## Upstream stimulatory factor 1 (USF1), Gallus gallus [A0A8V1A8X7]

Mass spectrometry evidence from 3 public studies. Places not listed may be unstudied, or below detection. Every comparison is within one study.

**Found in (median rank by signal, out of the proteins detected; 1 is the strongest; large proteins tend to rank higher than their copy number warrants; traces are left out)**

bursa of Fabricius (Gallus gallus with Reticuloendotheliosis virus)  no. 3600 of 5600 (1 study)
brain  no. 4400 of 6300 (1 study)

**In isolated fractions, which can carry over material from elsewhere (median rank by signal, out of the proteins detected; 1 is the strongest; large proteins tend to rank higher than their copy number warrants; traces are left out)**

DT40 cells, chromatin  no. 1200 of 4200 (1 study)